Title: Zea mays LOC100381303, Tubulin alpha chain [B6SPX4]

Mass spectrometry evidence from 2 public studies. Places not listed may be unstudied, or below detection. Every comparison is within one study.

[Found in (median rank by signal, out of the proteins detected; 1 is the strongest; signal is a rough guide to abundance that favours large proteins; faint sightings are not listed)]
- leaf [#31 of 1500 (1 study)]
- embryo [#120 of 1700 (1 study)]
- callus [#930 of 1400 (1 study)]

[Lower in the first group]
- callus induced from immature embryo (one month) vs immature embryo — callus induced in culture from immature zygotic embryos of maize Tuxpeño VS-535 vs immature zygotic embryos of maize Tuxpeño VS-535 — 5x (n=3)
- callus induced from mature embryo (one month) vs mature embryo — callus induced in culture from mature zygotic embryos of maize Tuxpeño VS-535 vs mature zygotic embryos of maize Tuxpeño VS-535 — 3.2x (n=3)